# Protein content of mouse embryonic stem cells at the start of gastruloid formation (0 h) (rows 1–314 of 5029)

Gastruloids are three-dimensional aggregates of mouse embryonic stem cells that break symmetry, elongate and form derivatives of all three germ layers, mimicking gastrulation-stage embryos. This sample is the 0 h starting material: a Brachyury-GFP/Sox17-RFP dual reporter ES cell line grown on gelatin in serum-containing medium with LIF, before aggregation.

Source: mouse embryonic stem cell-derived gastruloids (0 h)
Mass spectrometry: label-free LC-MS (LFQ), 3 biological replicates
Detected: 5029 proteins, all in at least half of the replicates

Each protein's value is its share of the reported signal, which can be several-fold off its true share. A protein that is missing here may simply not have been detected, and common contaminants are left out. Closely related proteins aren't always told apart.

| symbol | description | abundance (%) |
| --- | --- | --- |
| Actg1 | Actin, cytoplasmic 2 | 1.4 |
| Gapdh | Glyceraldehyde-3-phosphate dehydrogenase | 1.3 |
| Hspa8 | Heat shock cognate 71 kDa protein | 1.2 |
| Hsp90ab1 | Heat shock protein HSP 90-beta | 1.2 |
| H2bc4/H2bc9/H2bc18/… | Histone H2B type 1-C/E/G | 1.1 |
| H4c1 | Histone H4 | 1.1 |
| Hist1h2ap/Hist1h2ao/Hist1h2an/… | Histone H2A type 1-P | 1 |
| Pkm | Pyruvate kinase PKM | 1 |
| Tubb4b | Tubulin beta-4B chain | 0.99 |
| Eno1 | Alpha-enolase | 0.99 |
| Eef1a1 | Elongation factor 1-alpha 1 | 0.98 |
| Hsp90aa1 | Heat shock protein HSP 90-alpha | 0.91 |
| Tuba1b | Tubulin alpha-1B chain | 0.87 |
| Ppia | Peptidyl-prolyl cis-trans isomerase A | 0.83 |
| Npm1 | Nucleophosmin | 0.71 |
| Ncl | Nucleolin | 0.69 |
| Eef2 | Elongation factor 2 | 0.65 |
| Hspa4 | Heat shock 70 kDa protein 4 | 0.56 |
| Atp5f1b | ATP synthase F(1) complex catalytic subunit beta, mitochondrial | 0.55 |
| H3c2 | Histone H3.2 | 0.53 |
| Hspd1 | 60 kDa heat shock protein, mitochondrial | 0.49 |
| Ywhae | 14-3-3 protein epsilon | 0.48 |
| Nme2 | Nucleoside diphosphate kinase B | 0.48 |
| Cltc | Clathrin heavy chain 1 | 0.45 |
| Mybbp1a | Myb-binding protein 1A | 0.44 |
| Aldoa | Fructose-bisphosphate aldolase | 0.43 |
| Ldha | L-lactate dehydrogenase A chain | 0.42 |
| Trim28 | Transcription intermediary factor 1-beta | 0.41 |
| Atp5f1a | ATP synthase F(1) complex subunit alpha, mitochondrial | 0.4 |
| Prdx1 | Peroxiredoxin-1 | 0.39 |
| Cct3 | T-complex protein 1 subunit gamma | 0.34 |
| Eif4a1 | Eukaryotic initiation factor 4A-I | 0.34 |
| Set | Protein SET | 0.33 |
| Hnrnpk | Heterogeneous nuclear ribonucleoprotein K | 0.32 |
| Eef1g | Elongation factor 1-gamma | 0.32 |
| Tkt | Transketolase | 0.31 |
| Vcp | Transitional endoplasmic reticulum ATPase | 0.31 |
| Pgam1 | Phosphoglycerate mutase 1 | 0.31 |
| Pgk1 | Phosphoglycerate kinase 1 | 0.31 |
| Top2a | DNA topoisomerase 2-alpha | 0.3 |
| H1-3 | Histone H1.3 | 0.29 |
| Kpnb1 | Importin subunit beta-1 | 0.29 |
| Ddx5 | Probable ATP-dependent RNA helicase DDX5 | 0.28 |
| Actn4 | Alpha-actinin-4 | 0.28 |
| Cct5 | T-complex protein 1 subunit epsilon | 0.28 |
| Rpl4 | Large ribosomal subunit protein uL4 | 0.28 |
| Cct8 | T-complex protein 1 subunit theta | 0.27 |
| Cct2 | T-complex protein 1 subunit beta | 0.27 |
| Rps3 | Small ribosomal subunit protein uS3 | 0.27 |
| Cfl1 | Cofilin-1 | 0.27 |
| Hnrnpu | Heterogeneous nuclear ribonucleoprotein U | 0.27 |
| Rpl7 | Large ribosomal subunit protein uL30 | 0.26 |
| Hsp90b1 | Endoplasmin | 0.26 |
| Stip1 | Stress-induced-phosphoprotein 1 | 0.26 |
| Rpl3 | Large ribosomal subunit protein uL3 | 0.26 |
| Rps3a | Small ribosomal subunit protein eS1 | 0.25 |
| Hspa9 | Stress-70 protein, mitochondrial | 0.25 |
| Ran | GTP-binding nuclear protein Ran | 0.25 |
| Rpsa | Small ribosomal subunit protein uS2 | 0.24 |
| Tcp1 | T-complex protein 1 subunit alpha | 0.23 |
| Cct4 | T-complex protein 1 subunit delta | 0.23 |
| Rps2 | Small ribosomal subunit protein uS5 | 0.23 |
| Rack1 | Small ribosomal subunit protein RACK1 | 0.23 |
| Slc25a4 | ADP/ATP translocase 1 | 0.23 |
| Fasn | Fatty acid synthase | 0.23 |
| Eif5a | Eukaryotic translation initiation factor 5A-1 | 0.23 |
| Asns | Asparagine synthetase [glutamine-hydrolyzing] | 0.22 |
| Rps4x | Small ribosomal subunit protein eS4 | 0.22 |
| Pfn1 | Profilin-1 | 0.22 |
| Hnrnpa2b1 | Heterogeneous nuclear ribonucleoproteins A2/B1 | 0.22 |
| Nasp | Nuclear autoantigenic sperm protein | 0.22 |
| Tubb5 | Tubulin beta-5 chain | 0.21 |
| P4hb | Protein disulfide-isomerase | 0.21 |
| Pabpc1 | Polyadenylate-binding protein 1 | 0.21 |
| Gart | Trifunctional purine biosynthetic protein adenosine-3 | 0.21 |
| Dync1h1 | Cytoplasmic dynein 1 heavy chain 1 | 0.21 |
| Hnrnpa1 | Heterogeneous nuclear ribonucleoprotein A1 | 0.21 |
| Rps7 | Small ribosomal subunit protein eS7 | 0.21 |
| Pdia3 | Protein disulfide-isomerase A3 | 0.2 |
| Cct7 | T-complex protein 1 subunit eta | 0.2 |
| Hnrnpm | Heterogeneous nuclear ribonucleoprotein M | 0.2 |
| Mdh2 | Malate dehydrogenase, mitochondrial | 0.2 |
| Hspa5 | Endoplasmic reticulum chaperone BiP | 0.2 |
| Uba1 | Ubiquitin-like modifier-activating enzyme 1 | 0.2 |
| Ddx21 | Nucleolar RNA helicase 2 | 0.2 |
| Ipo5 | Importin-5 | 0.2 |
| Lmnb1 | Lamin-B1 | 0.2 |
| Rpl6 | Large ribosomal subunit protein eL6 | 0.19 |
| Rps13 | Small ribosomal subunit protein uS15 | 0.19 |
| Rplp0 | Large ribosomal subunit protein uL10 | 0.19 |
| Vdac1 | Non-selective voltage-gated ion channel VDAC1 | 0.19 |
| Rps9 | Small ribosomal subunit protein uS4 | 0.19 |
| Hnrnpa3 | Heterogeneous nuclear ribonucleoprotein A3 | 0.19 |
| Cct6a | T-complex protein 1 subunit zeta | 0.19 |
| Rpl7a | Large ribosomal subunit protein eL8 | 0.19 |
| Gdi2 | Rab GDP dissociation inhibitor beta | 0.18 |
| Serbp1 | SERPINE1 mRNA-binding protein 1 | 0.18 |
| Ckb | Creatine kinase B-type | 0.18 |
| Rps18 | Small ribosomal subunit protein uS13 | 0.18 |
| Parp1 | Poly [ADP-ribose] polymerase 1 | 0.18 |
| Acly | ATP-citrate synthase | 0.18 |
| Eprs1 | Bifunctional glutamate/proline--tRNA ligase | 0.18 |
| Xpo1 | Exportin-1 | 0.17 |
| Rpl13 | Large ribosomal subunit protein eL13 | 0.17 |
| Rps19 | Small ribosomal subunit protein eS19 | 0.17 |
| Prpf8 | Pre-mRNA-processing-splicing factor 8 | 0.17 |
| Rps8 | Small ribosomal subunit protein eS8 | 0.17 |
| Upp1 | Uridine phosphorylase 1 | 0.17 |
| Ywhaz | 14-3-3 protein zeta/delta | 0.17 |
| Pa2g4 | Proliferation-associated protein 2G4 | 0.16 |
| Rpl5 | Large ribosomal subunit protein uL18 | 0.16 |
| Hnrnpab | Heterogeneous nuclear ribonucleoprotein A/B | 0.16 |
| Cse1l | Exportin-2 | 0.16 |
| Ptbp1 | Polypyrimidine tract-binding protein 1 | 0.15 |
| Rbbp7 | Histone-binding protein RBBP7 | 0.15 |
| Hspe1 | 10 kDa heat shock protein, mitochondrial | 0.15 |
| Fkbp4 | Peptidyl-prolyl cis-trans isomerase FKBP4 | 0.15 |
| Eif3a | Eukaryotic translation initiation factor 3 subunit A | 0.15 |
| Ddx39b | Spliceosome RNA helicase Ddx39b | 0.15 |
| Mthfd1 | C-1-tetrahydrofolate synthase, cytoplasmic | 0.15 |
| Igf2bp1 | Insulin-like growth factor 2 mRNA-binding protein 1 | 0.15 |
| Rpl27 | Large ribosomal subunit protein eL27 | 0.15 |
| Eif4a3 | Eukaryotic initiation factor 4A-III | 0.15 |
| Ahcy | Adenosylhomocysteinase | 0.15 |
| Msh6 | DNA mismatch repair protein Msh6 | 0.14 |
| Rpl9 | Large ribosomal subunit protein uL6 | 0.14 |
| Dhx9 | ATP-dependent RNA helicase A | 0.14 |
| Rpl15 | Large ribosomal subunit protein eL15 | 0.14 |
| Tdh | L-threonine 3-dehydrogenase, mitochondrial | 0.14 |
| Ptma | Prothymosin alpha | 0.14 |
| Ywhaq | 14-3-3 protein theta | 0.14 |
| Flna | Filamin-A | 0.14 |
| Rpl12 | Large ribosomal subunit protein uL11 | 0.14 |
| Hspb1 | Heat shock protein beta-1 | 0.14 |
| Ldhb | L-lactate dehydrogenase B chain | 0.14 |
| Rps11 | Small ribosomal subunit protein uS17 | 0.14 |
| Pcna | Proliferating cell nuclear antigen | 0.14 |
| Cand1 | Cullin-associated NEDD8-dissociated protein 1 | 0.14 |
| Canx | Calnexin | 0.13 |
| Phb1 | Prohibitin 1 | 0.13 |
| Sptan1 | Spectrin alpha chain, non-erythrocytic 1 | 0.13 |
| Tpi1 | Triosephosphate isomerase | 0.13 |
| Eef1d | Elongation factor 1-delta | 0.13 |
| Rpl11 | Large ribosomal subunit protein uL5 | 0.13 |
| Hnrnpl | Heterogeneous nuclear ribonucleoprotein L | 0.13 |
| Arf1/Arf3 | ADP-ribosylation factor 1 | 0.13 |
| Rps16 | Small ribosomal subunit protein uS9 | 0.13 |
| Phb2 | Prohibitin-2 | 0.13 |
| Gpi | Glucose-6-phosphate isomerase | 0.13 |
| Kpna2 | Importin subunit alpha-1 | 0.13 |
| G3bp1 | Ras GTPase-activating protein-binding protein 1 | 0.13 |
| Cad | Multifunctional protein CAD | 0.13 |
| Snrnp200 | U5 small nuclear ribonucleoprotein 200 kDa helicase | 0.13 |
| Rcc2 | Protein RCC2 | 0.13 |
| Mcm3 | DNA replication licensing factor MCM3 | 0.13 |
| Pcbp1 | Poly(rC)-binding protein 1 | 0.13 |
| Lars1 | Leucine--tRNA ligase, cytoplasmic | 0.12 |
| Flnb | Filamin-B | 0.12 |
| Rpl8 | Large ribosomal subunit protein uL2 | 0.12 |
| Aars1 | Alanine--tRNA ligase, cytoplasmic | 0.12 |
| Rps5 | Small ribosomal subunit protein uS7 | 0.12 |
| Ppp2r1a | Serine/threonine-protein phosphatase 2A 65 kDa regulatory subunit A alpha isoform | 0.12 |
| Rpl10a | Large ribosomal subunit protein uL1 | 0.12 |
| Impdh2 | Inosine-5'-monophosphate dehydrogenase 2 | 0.12 |
| Hnrnpf | Heterogeneous nuclear ribonucleoprotein F | 0.12 |
| Gars1 | Glycine--tRNA ligase | 0.12 |
| Paics | Bifunctional phosphoribosylaminoimidazole carboxylase/phosphoribosylaminoimidazole succinocarboxamide synthetase | 0.12 |
| Rplp1 | Large ribosomal subunit protein P1 | 0.12 |
| Mcm6 | DNA replication licensing factor MCM6 | 0.12 |
| Rpl23a | Large ribosomal subunit protein uL23 | 0.12 |
| Rars1 | Arginine--tRNA ligase, cytoplasmic | 0.12 |
| Mcm5 | DNA replication licensing factor MCM5 | 0.11 |
| Rps27a | Ubiquitin-ribosomal protein eS31 fusion protein | 0.11 |
| Rpl24 | Large ribosomal subunit protein eL24 | 0.11 |
| Nap1l1 | Nucleosome assembly protein 1-like 1 | 0.11 |
| H2az2/H2az1 | Histone H2A.V | 0.11 |
| Rpl26 | Large ribosomal subunit protein uL24 | 0.11 |
| Nup205 | Nucleoporin 205 | 0.11 |
| Lap3 | Cytosol aminopeptidase | 0.11 |
| Ppa1 | Inorganic pyrophosphatase | 0.11 |
| Mcm7 | DNA replication licensing factor MCM7 | 0.11 |
| Msh2 | DNA mismatch repair protein Msh2 | 0.11 |
| Ddb1 | DNA damage-binding protein 1 | 0.11 |
| Sfpq | Splicing factor, proline- and glutamine-rich | 0.11 |
| H1-5 | Histone H1.5 | 0.11 |
| Cacybp | Calcyclin-binding protein | 0.11 |
| Sptbn1 | Spectrin beta chain, non-erythrocytic 1 | 0.11 |
| Rpl18 | Large ribosomal subunit protein eL18 | 0.11 |
| Akr1b1 | Aldo-keto reductase family 1 member B1 | 0.11 |
| Rpl27a | Large ribosomal subunit protein uL15 | 0.11 |
| Rps6 | Small ribosomal subunit protein eS6 | 0.11 |
| Hnrnpc | Heterogeneous nuclear ribonucleoproteins C1/C2 | 0.11 |
| Psat1 | Phosphoserine aminotransferase | 0.11 |
| Tpm3 | Tpm3 protein | 0.1 |
| Rpl23 | Large ribosomal subunit protein uL14 | 0.1 |
| Fbl | rRNA 2'-O-methyltransferase fibrillarin | 0.1 |
| Eftud2 | 116 kDa U5 small nuclear ribonucleoprotein component | 0.1 |
| Rplp2 | Large ribosomal subunit protein P2 | 0.1 |
| Lrpprc | Leucine-rich PPR motif-containing protein, mitochondrial | 0.1 |
| Rps15 | Small ribosomal subunit protein uS19 | 0.1 |
| Hnrnpd | Heterogeneous nuclear ribonucleoprotein D0 | 0.1 |
| Actb | Actin, cytoplasmic 1 | 0.1 |
| Nop56 | Nucleolar protein 56 | 0.1 |
| Mif | Macrophage migration inhibitory factor | 0.1 |
| Nars1 | Asparagine--tRNA ligase, cytoplasmic | 0.1 |
| Matr3 | Matrin-3 | 0.1 |
| Kars1 | Lysine--tRNA ligase | 0.1 |
| Iars1 | Isoleucine--tRNA ligase, cytoplasmic | 0.1 |
| Ddx3x/D1Pas1 | ATP-dependent RNA helicase DDX3X | 0.1 |
| Pdia6 | Protein disulfide-isomerase A6 | 0.1 |
| Gsta4 | Glutathione S-transferase A4 | 0.099 |
| Eef1b | Elongation factor 1-beta | 0.099 |
| Hnrnph1 | Heterogeneous nuclear ribonucleoprotein H | 0.098 |
| Slc25a3 | Solute carrier family 25 member 3 | 0.098 |
| Shmt2 | Serine hydroxymethyltransferase, mitochondrial | 0.098 |
| Sod1 | Superoxide dismutase [Cu-Zn] | 0.098 |
| Rps14 | Small ribosomal subunit protein uS11 | 0.098 |
| Mcm2 | DNA replication licensing factor MCM2 | 0.097 |
| Vim | Vimentin | 0.096 |
| Got2 | Aspartate aminotransferase, mitochondrial | 0.096 |
| Hmgb1 | High mobility group protein B1 | 0.096 |
| Mdn1 | Midasin | 0.095 |
| Psmd2 | 26S proteasome non-ATPase regulatory subunit 2 | 0.095 |
| Taldo1 | Transaldolase | 0.095 |
| Rab1a | Ras-related protein Rab-1A | 0.095 |
| Rpl10 | Large ribosomal subunit protein uL16 | 0.095 |
| Rpl14 | Large ribosomal subunit protein eL14 | 0.094 |
| Tpr | Nucleoprotein TPR | 0.094 |
| Fscn1 | Fascin | 0.094 |
| Glud1 | Glutamate dehydrogenase 1, mitochondrial | 0.094 |
| Ssb | Lupus La protein homolog | 0.094 |
| Rpl22 | Large ribosomal subunit protein eL22 | 0.094 |
| Chd4 | Chromodomain-helicase-DNA-binding protein 4 | 0.093 |
| Aldh2 | Aldehyde dehydrogenase, mitochondrial | 0.093 |
| Npepps | Puromycin-sensitive aminopeptidase | 0.091 |
| Slc25a5 | ADP/ATP translocase 2 | 0.09 |
| Nsun2 | RNA cytosine C(5)-methyltransferase NSUN2 | 0.09 |
| Aco2 | Aconitate hydratase, mitochondrial | 0.09 |
| Pcbp2 | Poly(rC)-binding protein 2 | 0.09 |
| Rpl31 | Large ribosomal subunit protein eL31 | 0.09 |
| Vars1 | Valine--tRNA ligase | 0.089 |
| Adh5 | Alcohol dehydrogenase class-3 | 0.089 |
| Rps15a | Small ribosomal subunit protein uS8 | 0.089 |
| Shmt1 | Serine hydroxymethyltransferase, cytosolic | 0.089 |
| Got1 | Aspartate aminotransferase, cytoplasmic | 0.087 |
| L1td1 | LINE-1 type transposase domain-containing protein 1 | 0.087 |
| Ruvbl1 | RuvB-like 1 | 0.086 |
| Rps25 | Small ribosomal subunit protein eS25 | 0.086 |
| Abce1 | ATP-binding cassette sub-family E member 1 | 0.086 |
| Arhgdia | Rho GDP-dissociation inhibitor 1 | 0.086 |
| Lrrc59 | Leucine-rich repeat-containing protein 59 | 0.086 |
| Rps17 | Small ribosomal subunit protein eS17 | 0.086 |
| Rpl28 | Large ribosomal subunit protein eL28 | 0.085 |
| Fus | RNA-binding protein FUS | 0.085 |
| Ppid | Peptidyl-prolyl cis-trans isomerase D | 0.085 |
| Prdx6 | Peroxiredoxin-6 | 0.084 |
| Rps12 | Small ribosomal subunit protein eS12 | 0.084 |
| Nono | Non-POU domain-containing octamer-binding protein | 0.083 |
| Sf3b1 | Splicing factor 3B subunit 1 | 0.083 |
| Atp5po | ATP synthase peripheral stalk subunit OSCP, mitochondrial | 0.082 |
| Atic | Bifunctional purine biosynthesis protein ATIC | 0.082 |
| Gldc | Glycine dehydrogenase (decarboxylating), mitochondrial | 0.081 |
| Rpl17 | Large ribosomal subunit protein uL22 | 0.081 |
| Mcm4 | DNA replication licensing factor MCM4 | 0.081 |
| Ganab | Neutral alpha-glucosidase AB | 0.08 |
| Tufm | Elongation factor Tu, mitochondrial | 0.08 |
| Psph | Phosphoserine phosphatase | 0.08 |
| Psmd11 | 26S proteasome non-ATPase regulatory subunit 11 | 0.08 |
| Ywhag | 14-3-3 protein gamma | 0.079 |
| Rpl18a | Large ribosomal subunit protein eL20 | 0.079 |
| H1-1 | Histone H1.1 | 0.078 |
| Eif2s1 | Eukaryotic translation initiation factor 2 subunit 1 | 0.078 |
| Nudc | Nuclear migration protein nudC | 0.078 |
| Rsl1d1 | Ribosomal L1 domain-containing protein 1 | 0.077 |
| Pdia4 | Protein disulfide-isomerase A4 | 0.077 |
| Yars1 | Tyrosine--tRNA ligase, cytoplasmic | 0.077 |
| Rpl36 | Large ribosomal subunit protein eL36 | 0.077 |
| Dars1 | Aspartate--tRNA ligase, cytoplasmic | 0.076 |
| Pgd | 6-phosphogluconate dehydrogenase, decarboxylating | 0.076 |
| Eif4g1 | Eukaryotic translation initiation factor 4, gamma 1 | 0.076 |
| Anp32a | Acidic leucine-rich nuclear phosphoprotein 32 family member A | 0.076 |
| Eif3c | Eukaryotic translation initiation factor 3 subunit C | 0.075 |
| Pfas | Phosphoribosylformylglycinamidine synthase | 0.075 |
| Uba2 | SUMO-activating enzyme subunit 2 | 0.075 |
| Eif3b | Eukaryotic translation initiation factor 3 subunit B | 0.075 |
| Sae1 | SUMO-activating enzyme subunit 1 | 0.075 |
| Sf3b3 | Splicing factor 3B subunit 3 | 0.075 |
| Rps20 | Small ribosomal subunit protein uS10 | 0.075 |
| Vdac2 | Non-selective voltage-gated ion channel VDAC2 | 0.074 |
| Sdha | Succinate dehydrogenase [ubiquinone] flavoprotein subunit, mitochondrial | 0.074 |
| Supt16h | FACT complex subunit SPT16 | 0.073 |
| Calr | Calreticulin | 0.073 |
| Eif3l | Eukaryotic translation initiation factor 3 subunit L | 0.073 |
| Anp32b | Acidic leucine-rich nuclear phosphoprotein 32 family member B | 0.073 |
| Snrpd3 | Small nuclear ribonucleoprotein Sm D3 | 0.072 |
| Thop1 | Thimet oligopeptidase | 0.072 |
| Tardbp | TAR DNA-binding protein 43 | 0.072 |
| Myh10 | Myosin-10 | 0.072 |
| Rpl13a | Large ribosomal subunit protein uL13 | 0.072 |
| Syncrip | Heterogeneous nuclear ribonucleoprotein Q | 0.071 |
| Rpl30 | Large ribosomal subunit protein eL30 | 0.071 |
| Anxa6 | Annexin A6 | 0.07 |
| Cs | Citrate synthase, mitochondrial | 0.07 |
| Psmd1 | 26S proteasome non-ATPase regulatory subunit 1 | 0.07 |
| Atxn10 | Ataxin-10 | 0.07 |
| Dhx15 | ATP-dependent RNA helicase DHX15 | 0.07 |
| Psmc5 | 26S proteasome regulatory subunit 8 | 0.07 |
| Usp9x | Ubiquitin carboxyl-terminal hydrolase 9X | 0.07 |
| Psmd3 | 26S proteasome non-ATPase regulatory subunit 3 | 0.069 |
| Tubb2b | Tubulin beta-2B chain | 0.069 |
| Trap1 | Heat shock protein 75 kDa, mitochondrial | 0.069 |
| Psma1 | Proteasome subunit alpha type-1 | 0.069 |
| Hmgb2 | High mobility group protein B2 | 0.069 |
| Heatr1 | HEAT repeat-containing protein 1 | 0.069 |

Values are each protein's share of the total measured signal, not absolute amounts. Cytoplasmic actin, GAPDH, HSP70/HSP90 chaperones, core histones and glycolytic enzymes take the largest shares, as expected for rapidly dividing cultured cells. The pluripotency factor NANOG is detected, but with a very small share.